## Dhrs13 Dehydrogenase/reductase 13 in Rattus norvegicus

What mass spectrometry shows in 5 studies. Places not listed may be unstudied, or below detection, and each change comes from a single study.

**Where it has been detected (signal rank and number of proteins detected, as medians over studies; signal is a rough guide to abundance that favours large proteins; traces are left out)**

* Sertoli cells  no. 2600 of 4400 (1 study)
* spermatids  no. 2600 of 4200 (1 study)
* spermatocytes  no. 2700 of 4300 (1 study)
* liver  no. 2800 of 4100 (1 study)
* INS-1E cells  no. 4600 of 10000 (1 study)
* cultured neuronal cells  no. 3700 of 6300 (1 study)

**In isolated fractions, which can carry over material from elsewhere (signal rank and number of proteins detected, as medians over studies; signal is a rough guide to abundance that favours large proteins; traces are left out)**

* INS-1E cells, membranes  no. 2400 of 9300 (1 study)

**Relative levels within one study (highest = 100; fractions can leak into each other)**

* fractions of INS-1E cells: membranes 100, whole 39, nucleus 22

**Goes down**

* membrane-enriched fraction of rat L6 myoblast cell line differentiated into myotubes; 3 days of differentiation vs undifferentiated myoblasts: 1.5x (n=3)
* membrane-enriched fraction of rat L6 myoblast cell line differentiated into myotubes; 7-day myotubes vs undifferentiated myoblasts: 1.4x (n=3)

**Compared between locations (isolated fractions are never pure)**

* Rattus norvegicus INS-1E cells; membrane fraction vs total lysate: 2.1x higher (n=3)
* Rattus norvegicus INS-1E cells; nucleus vs total lysate: 1.9x lower (n=3)